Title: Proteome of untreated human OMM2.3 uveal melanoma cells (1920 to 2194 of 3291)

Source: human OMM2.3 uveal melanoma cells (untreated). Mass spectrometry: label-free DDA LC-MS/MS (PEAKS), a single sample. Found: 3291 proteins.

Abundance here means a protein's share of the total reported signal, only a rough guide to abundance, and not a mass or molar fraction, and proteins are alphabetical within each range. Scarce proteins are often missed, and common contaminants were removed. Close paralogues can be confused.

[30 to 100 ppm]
symbol,protein id,name
AGPAT1,Q99943,1-acyl-sn-glycerol-3-phosphate acyltransferase alpha
ANO10,Q9NW15,Anoctamin-10
ATP5MK,Q96IX5,"ATP synthase F(0) complex subunit k, mitochondrial"
BPNT1,O95861,"3'(2'),5'-bisphosphate nucleotidase 1"
CCDC59,Q9P031,Thyroid transcription factor 1-associated protein 26
CFL2,Q9Y281,Cofilin-2
CRKL,P46109,Crk-like protein
CTCF,A0A2R8Y595,Transcriptional repressor CTCF
DCPS,Q96C86,m7GpppX diphosphatase
DDX39A,O00148,ATP-dependent RNA helicase DDX39A
EIF3K,K7ES31,Eukaryotic translation initiation factor 3 subunit K
ERLEC1,Q96DZ1,Endoplasmic reticulum lectin 1
FMN1,Q68DA7,Formin-1
GGCT,O75223,Gamma-glutamylcyclotransferase
GOLGA4,H0Y6I0,Golgin subfamily A member 4
IMP3,Q9NV31,U3 small nucleolar ribonucleoprotein protein IMP3
LRRC47,Q8N1G4,Leucine-rich repeat-containing protein 47
MACROD1,Q9BQ69,ADP-ribose glycohydrolase MACROD1
MCFD2,Q8NI22,Multiple coagulation factor deficiency protein 2
MET,P08581,Hepatocyte growth factor receptor
MRPL53,Q96EL3,Large ribosomal subunit protein mL53
MRPS35,P82673,Small ribosomal subunit protein mS35
NOP53,Q9NZM5,Ribosome biogenesis protein NOP53
PITPNB,P48739,Phosphatidylinositol transfer protein beta isoform
PPHLN1,F8W0Q9,Periphilin-1
PPP2R2A,P63151,Serine/threonine-protein phosphatase 2A 55 kDa regulatory subunit B alpha isoform
RAB23,Q9ULC3,Ras-related protein Rab-23
SCAMP2,O15127,Secretory carrier-associated membrane protein 2
SEC23A,F5H365,Protein transport protein SEC23
SH3BGRL,O75368,Adapter SH3BGRL
SMNDC1,O75940,Survival of motor neuron-related-splicing factor 30
STARD7,Q9NQZ5,"StAR-related lipid transfer protein 7, mitochondrial"
TBCB,Q99426,Tubulin-folding cofactor B
TPD52L2,A0A087WYR3,Tumor protein D54
TPM2,Q5TCU3,Tropomyosin beta chain
TRMT112,F5GX77,Multifunctional methyltransferase subunit TRM112-like protein
UQCRB,P14927,Cytochrome b-c1 complex subunit 7
WARS2,Q9UGM6,"Tryptophan--tRNA ligase, mitochondrial"
YWHAG,P61981,14-3-3 protein gamma

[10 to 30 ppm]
gene name,protein id,name
AATF,Q9NY61,Protein AATF
ABI1,B6VEX4,Abl interactor 1
ACTBL2,Q562R1,Beta-actin-like protein 2
ACY1,A0A1B0GU86,Aminoacylase-1
AKAP1,Q92667,"A-kinase anchor protein 1, mitochondrial"
AKR1B1,P15121,Aldo-keto reductase family 1 member B1
ANXA11,P50995,Annexin A11
AP1M1,Q9BXS5,AP-1 complex subunit mu-1
ARL2,P36404,ADP-ribosylation factor-like protein 2
ATP2C1,B4E2Q0,Calcium-transporting ATPase
ATP6V1D,Q9Y5K8,V-type proton ATPase subunit D
AURKB,Q96GD4,Aurora kinase B
B3GAT3,G3V150,Galactosylgalactosylxylosylprotein 3-beta-glucuronosyltransferase
BAX,Q07812,Apoptosis regulator BAX
BAZ1A,Q9NRL2,Bromodomain adjacent to zinc finger domain protein 1A
BAZ2A,J3KPG5,Bromodomain adjacent to zinc finger domain protein 2A
BCL7A,Q4VC05,B-cell CLL/lymphoma 7 protein family member A
BOLA3,Q53S33,BolA-like protein 3
BZW2,E7ETZ4,Basic leucine zipper and W2 domain-containing protein 2
C8orf82,Q6P1X6,UPF0598 protein C8orf82
CALD1,E7EX44,Caldesmon
CAMK2D,D6R938,Calcium/calmodulin-dependent protein kinase (CaM kinase) II delta isoform CRA_e
CARM1,Q86X55,Histone-arginine methyltransferase CARM1
CCDC137,Q6PK04,Coiled-coil domain-containing protein 137
CCNK,O75909,Cyclin-K
CD276,A0A0C4DGH0,CD276 antigen
CD58,B1AMW1,CD58 antigen (Lymphocyte function-associated antigen 3) isoform CRA_c
CDK9,P50750,Cyclin-dependent kinase 9
CENPF,P49454,Centromere protein F
CERS1,P27544,Ceramide synthase 1
CHCHD6,Q9BRQ6,MICOS complex subunit MIC25
CHD1,O14646,Chromodomain-helicase-DNA-binding protein 1
CMC1,Q7Z7K0,COX assembly mitochondrial protein homolog
COA3,Q9Y2R0,"Cytochrome c oxidase assembly factor 3 homolog, mitochondrial"
COPS3,H7C3P9,COP9 signalosome complex subunit 3
COX7A2L,E5RJZ1,Cytochrome c oxidase subunit 7A-related protein mitochondrial
CREB1,P16220,Cyclic AMP-responsive element-binding protein 1
CRELD2,Q6UXH1,Protein disulfide isomerase CRELD2
CUL3,Q13618,Cullin-3
CWC22,Q9HCG8,Pre-mRNA-splicing factor CWC22 homolog
DBNL,B4DDD6,cDNA FLJ59450 highly similar to Drebrin-like protein
DBT,P11182,"Lipoamide acyltransferase component of branched-chain alpha-keto acid dehydrogenase complex, mitochondrial"
DCT,P40126,L-dopachrome tautomerase
DCXR,J3KS22,L-xylulose reductase
DDX19A,Q9NUU7,ATP-dependent RNA helicase DDX19A
DDX49,Q9Y6V7,Probable ATP-dependent RNA helicase DDX49
DHTKD1,Q96HY7,2-oxoadipate dehydrogenase complex component E1
DHX37,Q8IY37,Probable ATP-dependent RNA helicase DHX37
DIS3,Q9Y2L1,Exosome complex exonuclease RRP44
DNAJC19,Q96DA6,Mitochondrial import inner membrane translocase subunit TIM14
DRG1,Q9Y295,Developmentally-regulated GTP-binding protein 1
DTD1,Q8TEA8,D-aminoacyl-tRNA deacylase 1
DYNLL1,P63167,"Dynein light chain 1, cytoplasmic"
EIF2AK2,P19525,"Interferon-induced, double-stranded RNA-activated protein kinase"
ELAC2,G5E9D5,ElaC homolog 2 (E. coli) isoform CRA_a
ELMOD2,D6RBS5,ELMO domain-containing protein 2
EMC3,Q9P0I2,ER membrane protein complex subunit 3
ERCC3,P19447,General transcription and DNA repair factor IIH helicase/translocase subunit XPB
ERGIC1,Q969X5,Endoplasmic reticulum-Golgi intermediate compartment protein 1
ERMP1,Q7Z2K6,Endoplasmic reticulum metallopeptidase 1
EXOSC1,Q9Y3B2,Exosome complex component CSL4
EXOSC3,Q9NQT5,Exosome complex component RRP40
EXOSC5,Q9NQT4,Exosome complex component RRP46
EXOSC8,Q96B26,Exosome complex component RRP43
FANCD2,Q9BXW9,Fanconi anemia group D2 protein
FDX1,P10109,"Adrenodoxin, mitochondrial"
FDX2,Q6P4F2,"Ferredoxin-2, mitochondrial"
FIP1L1,Q6UN15,Pre-mRNA 3'-end-processing factor FIP1
GADD45GIP1,Q8TAE8,Large ribosomal subunit protein mL64
GK,P32189,Glycerol kinase
GMPPA,Q96IJ6,Mannose-1-phosphate guanylyltransferase regulatory subunit alpha
GNB4,Q9HAV0,Guanine nucleotide-binding protein subunit beta-4
GPKOW,Q92917,G-patch domain and KOW motifs-containing protein
GPRC5B,Q9NZH0,G-protein coupled receptor family C group 5 member B
GRHPR,Q9UBQ7,Glyoxylate reductase/hydroxypyruvate reductase
GTF2H2,Q13888,General transcription factor IIH subunit 2
GTF3C2,Q8WUA4,General transcription factor 3C polypeptide 2
hCG_1984214,I3L0E3,HCG1984214 isoform CRA_a
HMG20A,Q9NP66,High mobility group protein 20A
HMGN5,Q5JSL0,High mobility group nucleosome-binding domain-containing protein 5
HSD17B7,P56937,3-keto-steroid reductase/17-beta-hydroxysteroid dehydrogenase 7
HSPA13,P48723,Heat shock 70 kDa protein 13
IBA57,Q5T440,"Iron-sulfur cluster assembly factor IBA57, mitochondrial"
ICMT,O60725,Protein-S-isoprenylcysteine O-methyltransferase
IGFBP2,P18065,Insulin-like growth factor-binding protein 2
INTS3,Q68E01,Integrator complex subunit 3
ITGAV,P06756,Integrin alpha-V
IVD,P26440,"Isovaleryl-CoA dehydrogenase, mitochondrial"
KAT7,O95251,Histone acetyltransferase KAT7
KDM2A,I3VM54,Lysine-specific demethylase 2A
KPNA1,P52294,Importin subunit alpha-5
LACTB2,Q53H82,Endoribonuclease LACTB2
LAMB2,P55268,Laminin subunit beta-2
LCLAT1,Q6UWP7,Lysocardiolipin acyltransferase 1
LEMD3,Q9Y2U8,Inner nuclear membrane protein Man1
LIN7C,G3V1D4,Lin-7 homolog C (C. elegans) isoform CRA_b
LRIF1,Q5T3J3,Ligand-dependent nuclear receptor-interacting factor 1
LSM3,P62310,U6 snRNA-associated Sm-like protein LSm3
LSM6,P62312,U6 snRNA-associated Sm-like protein LSm6
LSM8,O95777,U6 snRNA-associated Sm-like protein LSm8
LUZP1,Q86V48,Leucine zipper protein 1
LYN,P07948,Tyrosine-protein kinase Lyn
MBD3,K7EIE8,Methyl-CpG binding domain protein 3 isoform CRA_b
MBNL1,Q9NR56,Muscleblind-like protein 1
MBOAT7,Q96N66,Membrane-bound acylglycerophosphatidylinositol O-acyltransferase MBOAT7
MCMBP,Q9BTE3,Mini-chromosome maintenance complex-binding protein
MED15,G3V1P5,Mediator of RNA polymerase II transcription subunit 15
MFF,Q9GZY8,Mitochondrial fission factor
MFN2,O95140,Mitofusin-2
MGME1,Q9BQP7,Mitochondrial genome maintenance exonuclease 1
MLF2,Q15773,Myeloid leukemia factor 2
MRM3,Q9HC36,"rRNA methyltransferase 3, mitochondrial"
MRPL10,Q7Z7H8,Large ribosomal subunit protein uL10m
MRPL11,Q9Y3B7,Large ribosomal subunit protein uL11m
MRPL27,H7C5U8,39S ribosomal protein L27 mitochondrial
MRPL34,Q9BQ48,Large ribosomal subunit protein bL34m
MRPL55,Q7Z7F7,Large ribosomal subunit protein mL55
MRPL58,J3KS15,Peptidyl-tRNA hydrolase ICT1 mitochondrial
MRPL9,Q9BYD2,Large ribosomal subunit protein bL9m
MTIF2,P46199,"Translation initiation factor IF-2, mitochondrial"
NAE1,Q13564,NEDD8-activating enzyme E1 regulatory subunit
NANS,Q9NR45,N-acetylneuraminate-9-phosphate synthase
NAPA,M0R0Y2,Alpha-soluble NSF attachment protein
NCAPH,E9PHA2,Condensin complex subunit 2
NDUFAF3,Q9BU61,NADH dehydrogenase [ubiquinone] 1 alpha subcomplex assembly factor 3
NDUFS6,O75380,"NADH dehydrogenase [ubiquinone] iron-sulfur protein 6, mitochondrial"
NEDD4L,Q96PU5,E3 ubiquitin-protein ligase NEDD4-like
NELFE,P18615,Negative elongation factor E
NME3,Q13232,Nucleoside diphosphate kinase 3
NRP2,O60462,Neuropilin-2
NSUN5,Q96P11,28S rRNA (cytosine-C(5))-methyltransferase
NTPCR,Q9BSD7,Cancer-related nucleoside-triphosphatase
NUP43,Q8NFH3,Nucleoporin Nup43
OGT,O15294,UDP-N-acetylglucosamine--peptide N-acetylglucosaminyltransferase 110 kDa subunit
PACSIN3,A0A0C4DGG1,Protein kinase C and casein kinase substrate in neurons protein 3
PAFAH1B3,Q15102,Platelet-activating factor acetylhydrolase IB subunit alpha1
PBDC1,Q9BVG4,Protein PBDC1
PCBP2,Q15366,Poly(rC)-binding protein 2
PCK2,Q16822,"Phosphoenolpyruvate carboxykinase [GTP], mitochondrial"
PDCD6,O75340,Programmed cell death protein 6
PDIA5,Q14554,Protein disulfide-isomerase A5
PDP1,Q9P0J1,"[Pyruvate dehydrogenase [acetyl-transferring]]-phosphatase 1, mitochondrial"
PEX13,Q92968,Peroxisomal membrane protein PEX13
PEX14,O75381,Peroxisomal membrane protein PEX14
PHF14,O94880,PHD finger protein 14
PHIP,Q8WWQ0,PH-interacting protein
POLD2,F8W8R3,DNA polymerase delta subunit 2
PPIE,E9PEQ6,Peptidyl-prolyl cis-trans isomerase
PPIF,P30405,"Peptidyl-prolyl cis-trans isomerase F, mitochondrial"
PPM1F,P49593,Protein phosphatase 1F
PPP1R10,Q96QC0,Serine/threonine-protein phosphatase 1 regulatory subunit 10
PPP2R5D,E9PFR3,Serine/threonine-protein phosphatase 2A 56 kDa regulatory subunit
PPP4C,H3BTA2,Serine/threonine-protein phosphatase
PPP4R3A,Q6IN85,Serine/threonine-protein phosphatase 4 regulatory subunit 3A
PPWD1,Q96BP3,Peptidylprolyl isomerase domain and WD repeat-containing protein 1
PRC1,O43663,Protein regulator of cytokinesis 1
PRNP,A2A2V1,Major prion protein
PTPRJ,Q12913,Receptor-type tyrosine-protein phosphatase eta
PUS7,Q96PZ0,Pseudouridylate synthase 7 homolog
RAB29,O14966,Ras-related protein Rab-7L1
RAB34,C9JY26,Ras-related protein Rab-34 isoform NARR
RBMXL1,Q96E39,"RNA binding motif protein, X-linked-like-1"
RCL1,Q9Y2P8,RNA 3'-terminal phosphate cyclase-like protein
RDH14,Q9HBH5,Retinol dehydrogenase 14
RETSAT,Q6NUM9,"All-trans-retinol 13,14-reductase"
RHOA,P61586,Transforming protein RhoA
RMDN3,Q96TC7,Regulator of microtubule dynamics protein 3
RNF2,Q99496,E3 ubiquitin-protein ligase RING2
RPA3,P35244,Replication protein A 14 kDa subunit
RPLP1,P05386,Large ribosomal subunit protein P1
RPP30,Q5VU10,Ribonuclease P protein subunit p30
RPRD1A,Q96P16,Regulation of nuclear pre-mRNA domain-containing protein 1A
RPRD2,Q5VT52,Regulation of nuclear pre-mRNA domain-containing protein 2
RPS6KA3,P51812,Ribosomal protein S6 kinase alpha-3
RRP36,Q96EU6,Ribosomal RNA processing protein 36 homolog
RRP7A,Q9Y3A4,Ribosomal RNA-processing protein 7 homolog A
RRP8,O43159,Ribosomal RNA-processing protein 8
RSF1,Q96T23,Remodeling and spacing factor 1
RTF2,Q9BY42,Replication termination factor 2
S100A13,Q99584,Protein S100-A13
SAP130,Q9H0E3,Histone deacetylase complex subunit SAP130
SARS2,M0QWZ7,Serine--tRNA ligase mitochondrial
SCAF8,Q9UPN6,SR-related and CTD-associated factor 8
SCRIB,Q14160,Protein scribble homolog
SDF2,Q99470,Stromal cell-derived factor 2
SENP3,Q9H4L4,Sentrin-specific protease 3
SEPTIN10,Q9P0V9,Septin-10
SEPTIN8,Q92599,Septin-8
SIGMAR1,Q99720,Sigma non-opioid intracellular receptor 1
SIL1,Q9H173,Nucleotide exchange factor SIL1
SLC25A15,Q9Y619,Mitochondrial ornithine transporter 1
SLC25A20,O43772,Mitochondrial carnitine/acylcarnitine carrier protein
SLC30A7,Q8NEW0,Zinc transporter 7
SLC39A14,Q15043,Metal cation symporter ZIP14
SMAP,O00193,Small acidic protein
SMARCD1,Q96GM5,SWI/SNF-related matrix-associated actin-dependent regulator of chromatin subfamily D member 1
SNAP29,O95721,Synaptosomal-associated protein 29
SPR,P35270,Sepiapterin reductase
SRM,P19623,Spermidine synthase
STRBP,Q96SI9,Spermatid perinuclear RNA-binding protein
STX4,Q12846,Syntaxin-4
STX6,O43752,Syntaxin-6
SUMF1,E9PF05,Formylglycine-generating enzyme
TAPBP,A0A0G2JKZ1,Tapasin
TCOF1,Q13428,Treacle protein
TFIP11,Q9UBB9,Tuftelin-interacting protein 11
TGOLN2,O43493,Trans-Golgi network integral membrane protein 2
THOC6,Q86W42,THO complex subunit 6
THUMPD1,Q9NXG2,THUMP domain-containing protein 1
TIMM10,P62072,Mitochondrial import inner membrane translocase subunit Tim10
TIMM22,Q9Y584,Mitochondrial import inner membrane translocase subunit Tim22
TMED1,Q13445,Transmembrane emp24 domain-containing protein 1
TMEM65,Q6PI78,Transmembrane protein 65
TMEM70,Q9BUB7,"Transmembrane protein 70, mitochondrial"
TMUB1,C9JE12,Transmembrane and ubiquitin-like domain-containing protein 1
TOMM22,Q9NS69,Mitochondrial import receptor subunit TOM22 homolog
TP53BP1,A6NNK5,TP53-binding protein 1
TRAM1,G3XAN4,Translocating chain-associated membrane protein 1
TRIR,Q9BQ61,Telomerase RNA component interacting RNase
TRRAP,H0Y4W2,Transformation/transcription domain-associated protein
TUSC3,D6RDV0,Tumor suppressor candidate 3
TYMS,P04818,Thymidylate synthase
UBE2E2,Q96LR5,Ubiquitin-conjugating enzyme E2 E2
UBE2G2,P60604,Ubiquitin-conjugating enzyme E2 G2
UBQLN4,Q9NRR5,Ubiquilin-4
UBR5,E7EMW7,E3 ubiquitin-protein ligase UBR5
UBXN1,E9PJ81,UBX domain-containing protein 1
UROD,A0A1B0GVZ4,Uroporphyrinogen decarboxylase
USP36,Q9P275,Ubiquitin carboxyl-terminal hydrolase 36
UTP25,Q68CQ4,U3 small nucleolar RNA-associated protein 25 homolog
VASP,P50552,Vasodilator-stimulated phosphoprotein
VPS29,Q9UBQ0,Vacuolar protein sorting-associated protein 29
WDR77,Q9BQA1,Methylosome protein WDR77
WFS1,O76024,Wolframin
YTHDF3,Q7Z739,YTH domain-containing family protein 3
ZC3HC1,C9J0I9,Nuclear-interacting partner of ALK